# Cavia porcellus Rpl36 (60S ribosomal protein L36)

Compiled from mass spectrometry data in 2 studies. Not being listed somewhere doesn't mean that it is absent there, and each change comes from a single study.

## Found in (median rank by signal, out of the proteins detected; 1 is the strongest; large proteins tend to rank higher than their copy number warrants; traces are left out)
- sclera [#2000 of 6100 (1 study)]
- choroid [#2300 of 6700 (1 study)]
- retina [#2700 of 6600 (1 study)]

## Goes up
- aortic constriction plus isoproterenol heart failure vs sham control [left ventricle free wall of guinea pig hearts]: 1.3x (n=4)